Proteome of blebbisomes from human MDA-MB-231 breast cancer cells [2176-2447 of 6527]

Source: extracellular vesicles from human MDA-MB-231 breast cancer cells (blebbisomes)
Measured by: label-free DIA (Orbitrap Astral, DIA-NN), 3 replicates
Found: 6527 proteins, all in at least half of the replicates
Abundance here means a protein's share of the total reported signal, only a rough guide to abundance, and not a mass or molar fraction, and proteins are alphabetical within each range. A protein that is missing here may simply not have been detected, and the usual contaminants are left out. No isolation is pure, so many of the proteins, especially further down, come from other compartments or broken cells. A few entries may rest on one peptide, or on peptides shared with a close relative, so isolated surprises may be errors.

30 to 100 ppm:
ABHD17B; annotated in: cell membrane and recycling endosome membrane
ABL2; annotated in: cytoplasm and cytoskeleton
ACACA; annotated in: cytoplasm and cytosol
ACTA1; annotated in: cytoplasm and cytoskeleton
ADGRF5; annotated in: cell membrane
AFDN; annotated in: cell junction and adherens junction
AFG2A; annotated in: cytoplasm and mitochondrion
AGO2; annotated in: cytoplasm and p-body
AGTPBP1; annotated in: cytoplasm and cytosol
ALDH4A1; annotated in: mitochondrion
ALG11; annotated in: endoplasmic reticulum
AP3M1; annotated in: Golgi and cytoplasmic vesicle membrane
APEX1; annotated in: nucleus and nucleolus
AQR; annotated in: nucleus and nucleoplasm
ARMC8; annotated in: nucleus and cytoplasm
ARPC1A; annotated in: cytoplasm and cytoskeleton
ARRDC1; annotated in: cell membrane
ATP6AP2; annotated in: endoplasmic reticulum and lysosome
AUP1; annotated in: endoplasmic reticulum and lipid droplet
AURKB; annotated in: nucleus and chromosome
B4GALT1; annotated in: Golgi and cell membrane
BACE1; annotated in: cell membrane and Golgi
BMPR2; annotated in: cell membrane
BPNT2; annotated in: Golgi
BROX; annotated in: nucleus
BYSL; annotated in: cytoplasm and nucleus
C1GALT1; annotated in: membrane
C6orf136
C6orf47
C8orf82
CAMK1; annotated in: cytoplasm and nucleus
CAMK2D; annotated in: cell membrane and sarcolemma
CARHSP1; annotated in: cytoplasm and p-body
CDC27; annotated in: nucleus and cytoplasm
CDC42BPB; annotated in: cytoplasm and cell membrane
CDH4; annotated in: cell membrane
CDS2; annotated in: endoplasmic reticulum
CEMIP2; annotated in: cell membrane
CGAS; annotated in: nucleus and chromosome
CIP2A; annotated in: cytoplasm and chromosome
CLASP1; annotated in: cytoplasm and cytoskeleton
CLCN7; annotated in: lysosome
CLDN3; annotated in: cell junction and tight junction
CLN3; annotated in: lysosome and late endosome
CLU; annotated in: secreted and cytoplasm
COA6; annotated in: mitochondrion
COA7; annotated in: mitochondrion
COMT; annotated in: cytoplasm and cell membrane
COMTD1; annotated in: membrane
COPS2; annotated in: cytoplasm and nucleus
COPS3; annotated in: cytoplasm and nucleus
COPS8; annotated in: cytoplasm and nucleus
COX15; annotated in: mitochondrion
COX16; annotated in: mitochondrion
COX6A1; annotated in: mitochondrion
CPT2; annotated in: mitochondrion
CSNK1A1; annotated in: cytoplasm and cytoskeleton
CTBP2; annotated in: nucleus and synapse
CTNNB1; annotated in: cytoplasm and nucleus
CTSA; annotated in: lysosome
CUL3; annotated in: nucleus and Golgi
CUL7; annotated in: cytoplasm and cytoskeleton
CYB5A; annotated in: endoplasmic reticulum and microsome membrane
CYTH1; annotated in: cell membrane and cytoplasm
DBI; annotated in: endoplasmic reticulum and Golgi
DBN1; annotated in: cytoplasm and cell projection
DBNL; annotated in: cytoplasm and cytoskeleton
DCTD
DERA; annotated in: cytoplasm and cytoplasmic granule
DGAT1; annotated in: endoplasmic reticulum
DGLUCY; annotated in: mitochondrion
DHRS7B; annotated in: endoplasmic reticulum
DHRSX; annotated in: lipid droplet and secreted
DIAPH3; annotated in: cytoplasm and nucleus
DNAJC15; annotated in: mitochondrion
DNAJC2; annotated in: nucleus and cytoplasm
DNAJC7; annotated in: cytoplasm and nucleus
DOP1B; annotated in: early endosome membrane and Golgi
DPP7; annotated in: lysosome and cytoplasmic vesicle
DPP9; annotated in: cytoplasm and cytosol
DPY19L4; annotated in: membrane
DUSP3; annotated in: nucleus and cytoplasm
EIF2AK4; annotated in: cytoplasm
EIF2B4; annotated in: cytoplasm and cytosol
EIF3J; annotated in: cytoplasm
ELOC; annotated in: nucleus
ENG; annotated in: cell membrane
EPHB4; annotated in: cell membrane
EXOC7; annotated in: cytoplasm and cytosol
EXOG; annotated in: mitochondrion
FADS1; annotated in: endoplasmic reticulum and mitochondrion
FAHD2A; annotated in: mitochondrion
FAM177A1
FMC1; annotated in: mitochondrion
G3BP1; annotated in: cytoplasm and cytosol
GEMIN4; annotated in: cytoplasm and nucleus
GGH; annotated in: secreted and extracellular space
GK; annotated in: mitochondrion and nucleus
GMPPB; annotated in: cytoplasm
GOLIM4; annotated in: Golgi and endosome membrane
GPR108; annotated in: Golgi
GPR89A; annotated in: Golgi
GPX1; annotated in: cytoplasm and mitochondrion
GPX4; annotated in: mitochondrion and cytoplasm
GRN; annotated in: secreted and lysosome
GSDME; annotated in: cell membrane and cytoplasm
GSK3A
HBEGF; annotated in: secreted and extracellular space
HDGF; annotated in: nucleus and cytoplasm
HDHD3
HERC4; annotated in: cytoplasm and cytosol
HINT1; annotated in: cytoplasm and nucleus
HMGCS1; annotated in: cytoplasm
HNRNPA3; annotated in: nucleus
HNRNPAB; annotated in: nucleus and cytoplasm
HNRNPL; annotated in: nucleus and nucleoplasm
HSD17B7; annotated in: endoplasmic reticulum
HSPA4L; annotated in: cytoplasm and nucleus
IBA57; annotated in: mitochondrion
IDH3G; annotated in: mitochondrion
IFIT1; annotated in: cytoplasm
IFIT3; annotated in: cytoplasm and mitochondrion
IGFBP7; annotated in: secreted
IMPA1; annotated in: cytoplasm
INPP5A; annotated in: cell membrane and cell projection
ISOC1
KHSRP; annotated in: nucleus and cytoplasm
KIAA2013; annotated in: membrane
KIRREL3; annotated in: cell membrane and secreted
KYAT3
L2HGDH; annotated in: mitochondrion
LAMC1; annotated in: secreted and extracellular space
LAMP2; annotated in: lysosome and endosome membrane
LEMD3; annotated in: nucleus
LGALS8; annotated in: cytoplasmic vesicle and cytoplasm
LMBR1; annotated in: membrane
LMBRD1; annotated in: endoplasmic reticulum and lysosome
LRRC1; annotated in: cytoplasm and membrane
LRRC8D; annotated in: cell membrane and endoplasmic reticulum
MAN1B1; annotated in: endoplasmic reticulum
MAT2B
MCM3; annotated in: nucleus and chromosome
MCM5; annotated in: nucleus and chromosome
MCOLN1; annotated in: late endosome membrane and lysosome
MRPS12; annotated in: mitochondrion
MRPS24; annotated in: mitochondrion
MT-ATP8; annotated in: mitochondrion
MT-ND1; annotated in: mitochondrion
MTERF3; annotated in: mitochondrion
MYG1; annotated in: nucleus and nucleoplasm
NAA50; annotated in: cytoplasm and nucleus
NCBP2AS2
NCOA4; annotated in: cytoplasmic vesicle and autophagosome
NDUFAB1; annotated in: mitochondrion
NEDD8; annotated in: nucleus
NEK7; annotated in: nucleus and cytoplasm
NIPSNAP2; annotated in: mitochondrion
NONO; annotated in: nucleus and nucleolus
NOP58; annotated in: nucleus and nucleolus
NUDT21; annotated in: nucleus and cytoplasm
NUP210; annotated in: nucleus and nuclear pore complex
PABPC3; annotated in: cytoplasm
PACS1; annotated in: Golgi
PALLD; annotated in: cytoplasm and cytoskeleton
PALS2; annotated in: membrane
PATL1; annotated in: cytoplasm and p-body
PBK
PCDHB8; annotated in: cell membrane
PCDHGB1; annotated in: cell membrane
PDCD5
PHGDH
PHLDA2; annotated in: cytoplasm and membrane
PHYHIP
PI4K2B; annotated in: cytoplasm and cytosol
PIP4K2A; annotated in: cell membrane and nucleus
PLAUR; annotated in: cell membrane and cell projection
POLR2A; annotated in: nucleus and cytoplasm
POMGNT2; annotated in: endoplasmic reticulum
PPID; annotated in: cytoplasm and nucleus
PPP1CB; annotated in: cytoplasm and nucleus
PPP1CC; annotated in: cytoplasm and nucleus
PPP3R1; annotated in: cytoplasm and cytosol
PPP4C; annotated in: cytoplasm and nucleus
PPP5C; annotated in: nucleus and cytoplasm
PREP; annotated in: cytoplasm
PRKAA1; annotated in: cytoplasm and nucleus
PRPF6; annotated in: nucleus and nucleoplasm
PSMB2; annotated in: cytoplasm and nucleus
PSMG1; annotated in: cytoplasm and endoplasmic reticulum
PSPC1; annotated in: nucleus and nucleolus
PTP4A1; annotated in: cell membrane and early endosome
PTPN14; annotated in: cytoplasm and cytoskeleton
RAB11FIP5; annotated in: cytoplasm and recycling endosome membrane
RAB12; annotated in: recycling endosome membrane and lysosome
RALB; annotated in: cell membrane and midbody
RCC1L; annotated in: mitochondrion
RCE1; annotated in: endoplasmic reticulum
RDH14
RELA; annotated in: nucleus and cytoplasm
RIPK1; annotated in: cytoplasm and cell membrane
RNF20; annotated in: nucleus
RNF24; annotated in: Golgi
RPAP1; annotated in: nucleus
RPAP3
RPL21; annotated in: cytoplasm and cytosol
RPL32; annotated in: cytoplasm
RPS7; annotated in: cytoplasm and cytoskeleton
RSU1
SCD; annotated in: endoplasmic reticulum
SEC31A; annotated in: cytoplasm and cytoplasmic vesicle
SEMA4C; annotated in: postsynaptic density membrane and cytoplasmic vesicle
SEPTIN11; annotated in: cytoplasm and cytoskeleton
SERBP1; annotated in: cytoplasm and nucleus
SF3B4; annotated in: nucleus
SH3KBP1; annotated in: cytoplasm and cytoskeleton
SIDT2; annotated in: lysosome and cell membrane
SLC15A4; annotated in: lysosome and endosome membrane
SLC16A7; annotated in: cell membrane and basolateral cell membrane
SLC27A1; annotated in: cell membrane and endomembrane system
SLC31A1; annotated in: cell membrane and early endosome membrane
SLC33A1; annotated in: endoplasmic reticulum
SLC38A7; annotated in: lysosome and cell projection
SLC39A8; annotated in: cell membrane and lysosome
SLC41A2; annotated in: cell membrane
SLC5A3; annotated in: apical cell membrane and basolateral cell membrane
SLC7A11; annotated in: cell membrane and cell projection
SLC9A6; annotated in: endosome membrane and recycling endosome membrane
SMURF2; annotated in: nucleus and cytoplasm
SNAP29; annotated in: cytoplasm and Golgi
SNRPA; annotated in: nucleus
SNRPD1; annotated in: cytoplasm and cytosol
SNRPGP15; annotated in: nucleus
SPAG9; annotated in: cytoplasm and perinuclear region
SRP68; annotated in: cytoplasm and nucleus
SRP9; annotated in: cytoplasm
SRSF2; annotated in: nucleus and nucleoplasm
STAT3; annotated in: cytoplasm and nucleus
TBC1D15; annotated in: cytoplasm
TIMM17A; annotated in: mitochondrion
TIMM8A; annotated in: mitochondrion
TIMP3; annotated in: secreted and extracellular space
TK2; annotated in: mitochondrion
TM7SF3; annotated in: cell membrane
TMEM161B; annotated in: cell membrane
TMEM185B; annotated in: membrane
TMUB2; annotated in: membrane
TNPO2; annotated in: cytoplasm and nucleus
TOM1L1; annotated in: Golgi and endosome membrane
TPRA1; annotated in: membrane
TPRG1L; annotated in: cytoplasmic vesicle and secretory vesicle
TRAPPC11; annotated in: Golgi
TRIM28; annotated in: nucleus
TRIP13
TRMT112; annotated in: nucleus and nucleoplasm
TUBB1; annotated in: cytoplasm and cytoskeleton
TUBGCP2; annotated in: cytoplasm and cytoskeleton
TWF2; annotated in: cytoplasm and cytoskeleton
TXNIP; annotated in: cytoplasm and nucleus
UGDH
UQCC4; annotated in: mitochondrion
USP24
UTP15; annotated in: nucleus and nucleolus
UXS1; annotated in: Golgi
VAPB; annotated in: endoplasmic reticulum
VASN; annotated in: membrane and secreted
VPS25; annotated in: cytoplasm and endosome membrane
WARS2; annotated in: mitochondrion
WLS; annotated in: Golgi and cytoplasmic vesicle membrane
WWP2; annotated in: nucleus
YKT6; annotated in: cytoplasm and cytosol
ZC3HAV1; annotated in: cytoplasm and nucleus
ZW10; annotated in: cytoplasm and endoplasmic reticulum